# SERPINA5 (SERPIN domain-containing protein) in Canis lupus

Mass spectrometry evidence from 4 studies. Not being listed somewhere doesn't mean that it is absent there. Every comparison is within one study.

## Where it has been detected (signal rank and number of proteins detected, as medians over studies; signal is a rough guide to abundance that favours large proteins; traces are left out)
- cerebrospinal fluid	#160 of 1000 (1 study)
- blood plasma	#130 of 220 (1 study)
- mammary tumor	#1100 of 2000 (1 study)

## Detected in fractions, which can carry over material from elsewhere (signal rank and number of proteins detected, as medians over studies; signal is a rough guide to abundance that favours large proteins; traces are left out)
- blood serum, depleted of abundant proteins	#77 of 370 (1 study)
- cerebrospinal fluid, depleted of abundant proteins	#160 of 1100 (1 study)
- cerebrospinal fluid, SEC fraction 4	#230 of 1100 (1 study)
- cerebrospinal fluid, extracellular vesicles	#250 of 1300 (1 study)
- cerebrospinal fluid, SEC fraction 5	#280 of 1200 (1 study)

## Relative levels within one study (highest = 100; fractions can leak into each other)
- fractions of cerebrospinal fluid: whole 100, depleted of abundant proteins 96, extracellular vesicles 52, SEC fraction 4 39, down to SEC fraction 5 24

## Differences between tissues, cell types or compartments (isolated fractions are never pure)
- SEC fraction 3 (EV-enriched) vs intact CSF — pooled cerebrospinal fluid from dogs — 2× lower (n=3)